## V-type proton ATPase subunit a (atp6v0a1a) in Danio rerio

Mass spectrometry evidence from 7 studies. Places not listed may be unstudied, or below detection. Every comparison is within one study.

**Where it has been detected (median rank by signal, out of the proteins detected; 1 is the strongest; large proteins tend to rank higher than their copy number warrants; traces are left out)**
eye | no. 520 of 2700 (1 study)
embryo | no. 1300 of 7700 (1 study)
atrium | no. 1700 of 5300 (1 study)
ventricle | no. 2200 of 5000 (1 study)
larva | no. 2800 of 6000 (1 study)
sperm | no. 2700 of 4700 (1 study)
larval trunk | no. 3000 of 5700 (1 study)
PAC2 cells | no. 3200 of 6400 (1 study)